Plgrkt, Plasminogen receptor (KT) in Mus musculus

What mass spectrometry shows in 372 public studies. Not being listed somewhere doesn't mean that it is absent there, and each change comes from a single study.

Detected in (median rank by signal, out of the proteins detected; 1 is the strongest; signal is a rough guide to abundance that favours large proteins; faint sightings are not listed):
* peritoneal mast cells — no. 270 of 4700 (1 study)
* intestinal smooth muscle — no. 130 of 960 (1 study)
* mast cells — no. 430 of 6600 (1 study)
* cortical thymic epithelial cells — no. 340 of 2900 (1 study)
* large intestine — no. 530 of 7300 (1 study)
* small intestine — no. 470 of 5200 (3 studies, 450 to 1200)
* bone marrow-derived dendritic cells — no. 390 of 2900 (2 studies, 380 to 400)
* intestinal villus — no. 260 of 1000 (1 study)
* splenic red pulp macrophages — no. 660 of 6400 (1 study)
* bone marrow-derived dendritic cells (Mus musculus with Murine coronavirus) — no. 440 of 2600 (1 study)
* alveolar macrophages — no. 550 of 4000 (1 study)
* primary neurons — no. 840 of 9200 (1 study)
* intestinal crypts — no. 560 of 3800 (2 studies, 310 to 810)
* cultured microglia — no. 810 of 7000 (1 study)
* gonadal white adipocytes — no. 880 of 7600 (1 study)
* intestinal epithelial cells — no. 880 of 7300 (1 study)
* liver-recruited macrophages — no. 710 of 4600 (1 study)
* colon enterocytes — no. 430 of 1500 (1 study)
* gonadal adipose tissue — no. 950 of 6400 (1 study)
* peritoneal exudate cells — no. 840 of 4700 (1 study)
* intestinal crypt (Paneth cell-enriched) — no. 410 of 1000 (1 study)
* marginal zone B cells — no. 910 of 4900 (1 study)
* splenic marginal zone B cells — no. 910 of 4900 (1 study)
* C2C12 myotubes — no. 830 of 3800 (3 studies, 510 to 1800)
* intestinal organoids — no. 930 of 4600 (3 studies, 760 to 1400)
* spinal cord macrophages — no. 1300 of 8400 (1 study)
* small intestine epithelium — no. 910 of 4200 (2 studies, 610 to 1200)
* colon absorptive progenitor cells — no. 570 of 1600 (1 study)
* thymus — no. 1300 of 7900 (2 studies, 1100 to 1500)
* macrophages — no. 1100 of 5500 (2 studies, 620 to 1600)
* gastric epithelial cells — no. 1000 of 4400 (1 study)
* Hoxb8-derived macrophages — no. 1100 of 5100 (2 studies, 1000 to 1200)
* cecal submucosal edema — no. 720 of 2100 (1 study)
* ear dermis — no. 720 of 2000 (1 study)
* cortical cultures — no. 1100 of 4200 (1 study)
* cortical cultures (Mus musculus with Human alphaherpesvirus 1) — no. 1100 of 4100 (1 study)
* B cells — no. 1400 of 6000 (3 studies, 650 to 4200)
* jejunum — no. 1300 of 5400 (3 studies, 1100 to 1600)
* visceral adipose tissue — no. 1600 of 8700 (1 study)
* subcutaneous adipose tissue — no. 1600 of 8700 (1 study)
* colon epithelium (Mus musculus with Citrobacter rodentium) — no. 1400 of 6300 (1 study)
* colon crypt stem cells — no. 740 of 1600 (1 study)
* MIN6 cells — no. 1400 of 5600 (2 studies)
* J774A.1 cells — no. 1400 of 5900 (1 study)
* EpH4 cells — no. 800 of 1800 (1 study)
* back skin dermis — no. 820 of 1900 (1 study)
* colon secretory progenitor cells — no. 640 of 1100 (1 study)
* GT1-7 cells — no. 1200 of 3700 (1 study)
* hippocampal neurons — no. 1700 of 7300 (2 studies, 1200 to 2100)
* microglia — no. 1600 of 6100 (8 studies, middle half 1400 to 2000)
* stomach — no. 1700 of 7700 (3 studies, 940 to 2200)
* pancreatic cancer organoids — no. 1400 of 5100 (1 study)
* distal colon — no. 1600 of 6000 (1 study)
* cortical neurons — no. 1500 of 5500 (7 studies, 770 to 3600)
* aorta — no. 1400 of 4400 (3 studies, 1200 to 2900)
* thoracic aorta — no. 1900 of 7900 (1 study)
* BV-2 cells — no. 1600 of 5300 (2 studies, 1500 to 1600)
* paw skin — no. 1800 of 6900 (2 studies, 1500 to 2100)
* MH22a cells — no. 1700 of 6300 (1 study)
* Paneth cells — no. 1500 of 4600 (1 study)
* bone marrow — no. 2000 of 7600 (2 studies, 1500 to 2500)
* cortical astrocytes — no. 1900 of 6500 (1 study)
* cecum — no. 1500 of 4200 (1 study)
* AML12 cells — no. 1500 of 4100 (3 studies, 1300 to 1600)
* preosteoclasts — no. 1700 of 5600 (1 study)
* proximal colon — no. 1800 of 5900 (1 study)
* Paneth cells (Mus musculus with Salmonella enterica) — no. 1600 of 4600 (1 study)
* colon epithelial cells — no. 1600 of 4700 (5 studies, 360 to 3300)
* colon — no. 1500 of 3900 (9 studies, middle half 1200 to 1800)
* γδT17 cells — no. 1900 of 6100 (1 study)
* C2C12 cells — no. 1900 of 6100 (2 studies, 1800 to 2100)
* kidney medullary cells — no. 1700 of 4200 (1 study)
* pancreatic cancer cells — no. 2100 of 7100 (1 study)
* inhibitory forebrain neurons — no. 1600 of 3800 (1 study)
* retina — no. 2000 of 6100 (5 studies, 1700 to 3500)
* embryonic cerebral cortex — no. 2000 of 6200 (2 studies, 1900 to 2200)
* colonic mucus — no. 1000 of 1500 (1 study)
* KPK cells — no. 1600 of 3700 (1 study)
* back skin — no. 1600 of 3600 (1 study)
* cortico-hippocampal neurons — no. 1600 of 3800 (1 study)
* mIMCD-3 cells — no. 1900 of 5100 (2 studies, 1300 to 2400)
* activated B cells — no. 2300 of 7800 (2 studies, 2000 to 2600)
* small cell lung cancer cells — no. 2000 of 5700 (1 study)
* spleen B cells — no. 2000 of 5900 (2 studies, 1600 to 2500)
* cerebellum — no. 2100 of 6500 (4 studies, 1600 to 3400)
* calvarial osteoblasts — no. 1900 of 4800 (1 study)
* dentate gyrus — no. 1900 of 4700 (1 study)
* epididymal white adipose tissue — no. 2200 of 6200 (3 studies, 1300 to 2200)
* NIH-3T3 cells — no. 2100 of 5800 (4 studies, 1700 to 4100)
* cortical GFP-negative cells — no. 1900 of 4700 (1 study)
* ileum — no. 2200 of 6100 (1 study)
* spleen — no. 2400 of 7500 (9 studies, middle half 1400 to 3100)
* B16 cells — no. 2100 of 5600 (1 study)
* blood basophils — no. 1700 of 3700 (1 study)
* Hepa 1-6 cells — no. 2500 of 7800 (1 study)
* kidney tubules — no. 2200 of 6100 (2 studies, 2000 to 2400)
* embryonic fibroblasts — no. 2100 of 5100 (22 studies, middle half 1600 to 2600)
* sciatic nerve — no. 2400 of 6700 (4 studies, 1800 to 2800)
* Th2 cells — no. 2500 of 7200 (2 studies, 2500 to 2600)
* RIL-175 cells — no. 1300 of 1900 (1 study)
* tibialis anterior muscle — no. 1700 of 3000 (1 study)
* intestine — no. 2400 of 6000 (4 studies, 630 to 3100)
* prefrontal cortex — no. 2500 of 6400 (1 study)
* sperm — no. 2000 of 4200 (3 studies, 1600 to 2400)
* glomerulus — no. 2400 of 6200 (2 studies, 1300 to 3600)
* CD4+ T cells — no. 2600 of 7100 (7 studies, 1800 to 3300)
* adipose tissue — no. 2500 of 6500 (1 study)
* skin fibroblasts — no. 2300 of 5400 (1 study)
* cortex — no. 2300 of 5400 (2 studies, 2000 to 2600)
* reticulocytes — no. 1600 of 2700 (1 study)
* bone marrow-derived macrophages — no. 2500 of 6200 (8 studies, middle half 2100 to 2900)
* fibroblasts — no. 2800 of 7900 (1 study)
* ovary — no. 2600 of 6900 (2 studies)
* subcutaneous white adipose tissue — no. 2500 of 6100 (3 studies, 1200 to 4000)
* skeletal muscle — no. 2500 of 5600 (4 studies, 2000 to 3500)
* natural killer cells — no. 2200 of 4600 (2 studies, 1200 to 3200)
* brain endothelial cells — no. 2600 of 6400 (2 studies, 2400 to 2900)
* lung neutrophils — no. 2000 of 3800 (1 study)
* cortical neurons (Mus musculus with West Nile virus) — no. 2300 of 4800 (1 study)
* superior mesenteric artery — no. 1600 of 2400 (1 study)
* spinal cord stem cell cultures — no. 3000 of 7700 (1 study)
* pluripotent stem cells — no. 2800 of 7000 (1 study)
* Purkinje cells — no. 1700 of 2600 (1 study)
* CD8+ T cells — no. 2800 of 6800 (10 studies, middle half 2400 to 3700)
* N9 microglia — no. 2700 of 6300 (1 study)
* lymph node T cells — no. 2900 of 7000 (1 study)
* hematopoietic progenitor cells — no. 2800 of 6600 (1 study)
* hippocampus — no. 2700 of 5800 (17 studies, middle half 1900 to 3300)
* lung adenocarcinoma cells — no. 2600 of 5500 (1 study)
* fetal liver HSPCs — no. 2200 of 3800 (1 study)
* tendon — no. 2200 of 3600 (1 study)
* IMG microglial cells — no. 3200 of 7700 (2 studies, 2500 to 3900)
* calvaria — no. 2500 of 4600 (1 study)
* kidney — no. 3000 of 6600 (11 studies, middle half 2800 to 3300)
* KP-1 cells — no. 2200 of 3600 (1 study)
* diaphragm — no. 2900 of 6100 (1 study)
* pancreatic epithelial cells — no. 2700 of 5400 (1 study)
* brown adipose tissue — no. 2900 of 6000 (4 studies, 1800 to 3400)
* cytotoxic T cells — no. 3000 of 6700 (4 studies, 2600 to 3700)
* osteoclasts — no. 2200 of 3500 (1 study)
* pericytes — no. 2700 of 5000 (1 study)
* hypothalamus — no. 3100 of 6700 (4 studies, 3000 to 3800)
* astrocytes — no. 3200 of 6800 (2 studies, 3000 to 3300)
* RAW264.7 cells — no. 2800 of 5300 (3 studies, 2000 to 3000)
* preCFU-E bone marrow progenitors — no. 2600 of 4400 (1 study)
* muscle stem cells — no. 3000 of 5900 (2 studies, 1700 to 4300)
* lung fibroblasts — no. 3300 of 7100 (1 study)
* lung — no. 3200 of 6600 (9 studies, middle half 2500 to 3800)
* peritoneal macrophages — no. 3300 of 6800 (1 study)
* cerebral cortex — no. 3300 of 6900 (6 studies, 1300 to 4200)
* gastrocnemius muscle — no. 2600 of 4100 (3 studies, 1500 to 2600)
* cardiac outflow tract — no. 3200 of 6200 (1 study)
* brain — no. 3200 of 6300 (20 studies, middle half 2700 to 3800)
* LM3 cells — no. 3100 of 5800 (1 study)
* quadriceps muscle — no. 2700 of 4200 (2 studies, 2200 to 3100)
* LLC cells — no. 3000 of 5500 (1 study)
* striatum — no. 3400 of 6700 (4 studies, 2500 to 4000)
* MutuDC cells — no. 3400 of 6400 (1 study)
* blood myeloid cells — no. 3300 of 6000 (1 study)
* tenocytes — no. 3300 of 6200 (1 study)
* blood progenitor cells — no. 3900 of 8300 (1 study)
* T-cell blasts — no. 2700 of 4100 (1 study)
* dorsal root ganglion — no. 4000 of 8800 (2 studies)
* hepatoma cells — no. 4000 of 8600 (1 study)
* lung tumor — no. 3200 of 5500 (1 study)
* heart — no. 2900 of 4600 (5 studies, 2400 to 4000)
* colon (Mus musculus with Citrobacter rodentium) — no. 3000 of 4700 (1 study)
* iKras PDAC cells — no. 3100 of 5100 (1 study)
* preMegE bone marrow progenitors — no. 2800 of 4200 (1 study)
* B16-F10 cells — no. 3800 of 7400 (1 study)
* AML cells — no. 3300 of 5600 (1 study)
* primary myoblasts — no. 3400 of 6000 (1 study)
* forearm bone — no. 3600 of 6400 (1 study)
* neural stem cells — no. 3600 of 6500 (2 studies, 2500 to 4700)
* soleus muscle — no. 3100 of 4900 (4 studies, 2400 to 3300)
* NSC-34 cells — no. 3600 of 6300 (1 study)
* activated splenocytes — no. 3200 of 5000 (1 study)
* pancreatic islets — no. 3800 of 7000 (2 studies, 3500 to 4000)
* BMA3.1A7 cells — no. 3400 of 5500 (1 study)
* corpus callosum — no. 3200 of 5100 (2 studies, 2800 to 3700)
* glomeruli — no. 4600 of 9700 (1 study)
* testis — no. 4200 of 7800 (4 studies, 1200 to 6300)
* spinal cord neural stem cells — no. 3500 of 5400 (1 study)
* Neuro-2a cells — no. 4000 of 7200 (2 studies, 3700 to 4400)
* femur — no. 3800 of 6200 (1 study)
* immortalized macrophages — no. 3400 of 4900 (1 study)
* bone marrow inflammatory monocytes — no. 4000 of 6700 (1 study)
* cancer-associated fibroblasts — no. 3600 of 5500 (1 study)
* pelvis — no. 3900 of 6100 (1 study)
* Th17 cells — no. 3900 of 6000 (1 study)
* embryo head — no. 4400 of 7400 (1 study)
* T cells — no. 4100 of 6100 (3 studies, 2600 to 4200)
* liver — no. 4300 of 6400 (6 studies, 1400 to 5700)
* forebrain — no. 4900 of 7600 (1 study)
* kidney glomerulus — no. 5400 of 8800 (1 study)
* thalamus — no. 5500 of 8800 (1 study)

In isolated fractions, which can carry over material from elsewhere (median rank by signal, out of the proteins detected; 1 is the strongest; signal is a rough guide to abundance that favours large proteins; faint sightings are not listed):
* intestinal organoids, mitochondria — no. 310 of 2700 (1 study)
* C2C12 cells, nucleus — no. 560 of 5800 (1 study)
* striatum, synaptic membranes — no. 410 of 2400 (1 study)
* bone marrow, membranes — no. 780 of 8500 (1 study)
* GT1-7 cells, light organelle pellet — no. 550 of 3500 (1 study)
* spleen, integral membranes — no. 460 of 2200 (1 study)
* brown adipocytes, mitochondria — no. 620 of 3200 (1 study)
* GT1-7 cells, mitochondria — no. 660 of 3400 (1 study)
* tail tendon, soluble fraction — no. 580 of 2600 (1 study)
* cortical neuron soma, soma — no. 1100 of 5800 (1 study)
* cortical neuron neurites, neurites — no. 1000 of 4500 (1 study)
* prefrontal cortex, synaptic membranes — no. 870 of 3100 (1 study)
* hippocampus, synaptosomes — no. 1500 of 6600 (2 studies, 970 to 2000)
* gonadal white adipocytes, culture medium — no. 1700 of 6900 (1 study)
* cerebral cortex, synaptosomes — no. 2200 of 8100 (1 study)
* brain microvessels, microvascular fragments — no. 2400 of 9100 (1 study)

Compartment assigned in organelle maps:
* mitochondrion (UniProt gives cell membrane) — cortical neurons

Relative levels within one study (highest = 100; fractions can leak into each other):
* cultured microglia 100, BV-2 cells 28, microglia 12
* brain 100, kidney 94, liver 46
* large intestine 100, small intestine 71, gonadal adipose tissue 58, stomach 56, down to heart 13
* paw skin 100, sciatic nerve 84, dorsal spinal cord 62, dorsal root ganglion 43
* fractions of 4T1 cells: 2800 g pellet 100, blebbisomes 85, motile vesicles 21, large extracellular vesicles 20

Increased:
* Myc knockout vs control, in splenic follicular B cells from mice, sorted and activated in culture with anti-IgM and IL-4 for 24 h: 1.9x (n=3)
* MYCi361 vs untreated, both activated, in primary B cells from mouse lymph nodes: 1.6x (n=3)
* Compound 27 Elovl1 inhibitor (7 days) vs vehicle, in membrane fraction of bone marrow cells from INR leukemic mice co-cultured with bone marrow endothelial cells: 1.9x (n=3)
* germline Ucp1 knockout vs wild type, in brown adipose tissue of adult mice: 1.4x (n=8)
* Zbed6 knockout vs wild type, in C2C12 mouse myoblast cells: 2.3x
* CD3/CD28 activation for 24 h vs non-stimulated, empty vector, in primary CD4+ T cells from mice transduced with an empty vector: 1.7x (n=4)
* CD3/CD28 activation for 48 h vs non-stimulated, empty vector, in primary CD4+ T cells from mice transduced with an empty vector: 1.8x (n=4)
* DSS colitis day 38 vs healthy, in decellularized extracellular matrix of colon from mice: 7.2x (n=5)
* DSS colitis day 80 vs healthy, in decellularized extracellular matrix of colon from mice: 4.5x (n=5)
* lysolecithin lesion at 7 dpi vs no injection, in corpus callosum of mice: 1.6x (n=4)
* lysolecithin lesion at 14 dpi vs no injection, in corpus callosum of mice: 1.6x (n=5)
* Beng50 vs untreated, wild-type cells, in cultured mouse cells with wild-type ZNG1: 2.1x (n=4)
* CYLD-deficient vs wild-type, day 3 of reprogramming, in mouse embryonic fibroblasts and early iPSC colonies during reprogramming with Yamanaka factors: 2.7x (n=3)
* CYLD-deficient vs wild-type, day 4 of reprogramming, in mouse embryonic fibroblasts and early iPSC colonies during reprogramming with Yamanaka factors: 1.9x (n=3)
* muscle-specific Taz knockout vs wild type, both on high-fat control diet, in gastrocnemius muscle of adult male mice: 2x (n=5)
* muscle-specific Taz knockout vs wild type, both on high-fat diet with fish oil, in gastrocnemius muscle of adult male mice: 2.1x (n=4)
* heterozygous Chchd10 mutant knock-in vs wild type, in heart tissue of mice: 1.4x (n=4)
* differentiated enterocyte-like state (Wnt inhibition with IWP-2) vs crypt-like state (Wnt stimulation with CHIR99021), in mini-gut organoids grown from mouse Lgr5+ intestinal stem cells in Matrigel: 4x (n=3)
* differentiated (Wnt inhibition, IWP-2) vs crypt-like (Wnt stimulation, CHIR99021), in mini-gut organoids grown in Matrigel from mouse Lgr5+ intestinal stem cells: 4.1x (n=3)
* liver-specific Uox knockout vs control, in kidney of mice with hepatocyte-specific Uox deletion and control mice: 1.6x (n=6)
* CCl4 vs olive oil control, in liver of male C57BL/6 mice: 1.7x (n=3)
* HCC recurrence vs no recurrence, in distant normal liver tissue of mice with hepatocellular carcinoma: 2x (n=7)
* bleomycin (21 days) vs PBS, in wild type, in lung of adult C57BL/6J mice: 1.5x (n=3)
* 32 °C vs 37 °C, both in 350 mOsm/l medium, in quiescent primary lung fibroblasts from mice, grown to confluence in culture: 1.7x (n=2)
* APP NL-G-F knock-in vs wild type, 6 months old, in CD11b-positive microglia isolated from cerebrum of mice: 1.6x (n=3)
* APP NL-G-F knock-in vs wild type, 12 months old, in CD11b-positive microglia isolated from cerebrum of mice: 1.8x (n=3)
* CpG vs mock, in MutuDC dendritic cell line from mouse: 7.3x (n=3)
* cerulein-induced acute pancreatitis vs sham, in pancreas of mice: 1.9x (n=6)
* beta-cell Vps41 knockout vs floxed control, in pancreatic islets of female mice: 6.8x (n=3)
* early pachytene vs zygotene spermatocytes, in sorted male germ cells from mouse testis: 1.5x (n=3)

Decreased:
* LPS + IL-4 stimulation vs naive, in primary B cells from mouse lymph nodes, activated in culture: 2.9x (n=3)
* activated vs naive, in primary B cells from mouse lymph nodes: 1.8x (n=3)
* LPS and IL-4 (24 h) vs naive, in CD19+ B cells sorted from lymph nodes of adult C57BL/6 mice: 2.2x (n=3)
* TLR9 ligand added vs none, in wild-type B cells stimulated with anti-IgM and anti-CD40, in splenic CD23+ B cells from mice, purified and stimulated in vitro: 1.4x (n=4)
* anti-CD40 + IL-4 (40 h) vs naive, in B cells purified from lymph nodes of adult C57BL/6 mice: 2.2x (n=3)
* anti-IgM (40 h) vs naive, in B cells purified from lymph nodes of adult C57BL/6 mice: 2.8x (n=3)
* anti-IgM + anti-CD40 (40 h) vs naive, in B cells purified from lymph nodes of adult C57BL/6 mice: 5x (n=3)
* anti-IgM + anti-CD40 + IL-4 (40 h) vs naive, in B cells purified from lymph nodes of adult C57BL/6 mice: 4.4x (n=3)
* anti-IgM + IL-4 (40 h) vs naive, in B cells purified from lymph nodes of adult C57BL/6 mice: 4x (n=3)
* 10 months vs 1 month old, wild type, in crude synaptic vesicle fraction from brains of mice: 1.9x (n=3)
* Psme3 siRNA vs control luciferase siRNA, in mouse C2C12 myoblast cells: 1.7x (n=2)
* wild-type C. rodentium-attached cells (6 dpi) vs uninfected, in EpCAM+ colonic epithelial cells sorted from distal colon of C57BL/6 mice: 2x (n=3)
* CRM12 C. rodentium-attached cells (6 dpi) vs uninfected, in EpCAM+ colonic epithelial cells sorted from distal colon of C57BL/6 mice: 1.7x (n=3)
* 4 weeks high-fat diet then 4 weeks chow vs 8 weeks regular chow, in epididymal visceral white adipose tissue of mice: 2.4x (n=5)
* medium from Atg7 knockout adipocytes vs medium from wild type adipocytes, both on high-fat diet, in medium conditioned for 24 h by gonadal white adipose tissue adipocytes from high-fat-diet-fed mice: 2.2x (n=4)
* wild-type Citrobacter rodentium infection vs uninfected, in intestinal epithelial cells isolated from the colon of mice: 1.6x (n=2)
* 4 weeks vs 1 week of age, in liver of C57BL/6J mice: quantified only in 1 week (n=10)
* 450 mOsm/l medium vs 350 mOsm/l control, both at 37 °C, in quiescent primary lung fibroblasts from mice, grown to confluence in culture: 1.3x (n=2)
* low arginine vs normal arginine medium, both with DMSO, in mouse MBEC4 brain microvascular endothelial cells: 1.6x (n=3)
* low arginine vs normal arginine medium, both with GCN2iB, in mouse MBEC4 brain microvascular endothelial cells: 1.5x (n=3)
* tirapazamine-resistant subline (kept in 5 µM tirapazamine) vs parental line, in mouse MH22a hepatoma cells: 1.8x (n=3)
* AdipoR1 knockout vs wild type, in neural retina of mice: quantified only in WT retina (n=6)

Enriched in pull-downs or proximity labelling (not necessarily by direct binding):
* TurboID pull-down vs general negative control, in TurboID streptavidin pull-downs from mouse embryonic fibroblast cells: 3x (n=5)

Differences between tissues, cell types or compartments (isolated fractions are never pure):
* cerebellum vs hippocampus, males, in Mus musculus synaptic membranes: 1.7x lower (n=4)
* cTECs vs mTECs, in Mus musculus: 2.7x higher (n=3)
* distal vs proximal colon epithelium, in Mus musculus: 1.6x higher (n=4)
* liver vs brain, in Mus musculus: 2.2x lower (n=2)
* sorted mast cells vs total peritoneal exudate cells, in Mus musculus: 13x higher (n=6)
* epithelial cell-enriched fraction vs whole jejunum tissue, in Mus musculus: 2x higher (n=9)

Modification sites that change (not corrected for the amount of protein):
* S132 phosphorylation (Q9D3P8): human ULK1 re-expression vs vector control, both starved in HBSS, in ULK1/ULK2 double knockout mouse embryonic fibroblasts: 2.1x higher (n=5)